Homo sapiens ELOVL3 (Very long chain fatty acid elongase 3)

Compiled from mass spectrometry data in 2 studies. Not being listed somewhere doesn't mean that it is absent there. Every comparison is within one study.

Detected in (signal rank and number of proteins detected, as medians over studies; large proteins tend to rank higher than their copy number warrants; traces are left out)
* Huh7 cells (Homo sapiens with Poliovirus)  no. 1100 of 1800 (1 study)
* Huh7 cells (Homo sapiens with Zika virus)  no. 1200 of 1800 (1 study)

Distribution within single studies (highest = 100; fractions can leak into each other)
* SUM149PT cells 100, T47D cells 33, HCC1419 cells 27, MCF7 cells 26, down to CAL-51 cells 21